**RAD3 General transcription and DNA repair factor IIH helicase subunit XPD/RAD3 in Saccharomyces cerevisiae**

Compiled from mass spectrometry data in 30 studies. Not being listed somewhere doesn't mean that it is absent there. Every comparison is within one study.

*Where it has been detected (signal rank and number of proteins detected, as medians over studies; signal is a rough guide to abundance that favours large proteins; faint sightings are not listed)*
  cultured cells; #2200 of 3800 (26 studies, middle half 1800 to 2500)

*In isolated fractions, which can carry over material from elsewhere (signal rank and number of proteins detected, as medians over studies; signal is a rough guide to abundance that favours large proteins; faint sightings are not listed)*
  cultured cells, chromatin; #530 of 4300 (2 studies, 410 to 640)

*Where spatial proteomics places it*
  nucleus; yeast cells

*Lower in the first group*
  chromatin fraction of alpha-factor G1-arrested Saccharomyces cerevisiae cells; Zeocin vs untreated, in wild-type cells: 2.3× (n=3)

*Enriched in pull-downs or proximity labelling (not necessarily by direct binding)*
  pull-downs from Saccharomyces cerevisiae cell lysates; microcystin-LR beads (rapamycin-treated cells) vs empty beads: 2.6× (n=3)
  pull-downs from Saccharomyces cerevisiae cell lysates; microcystin-LR beads (exponentially growing cells) vs empty beads: 2.9× (n=3)

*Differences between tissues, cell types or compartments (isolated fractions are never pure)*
  Saccharomyces cerevisiae cells expressing Rtn1 bait grown in SCD complete medium; Rtn1-isolated ER membranes vs whole cell lysate: 1.3× lower (n=3)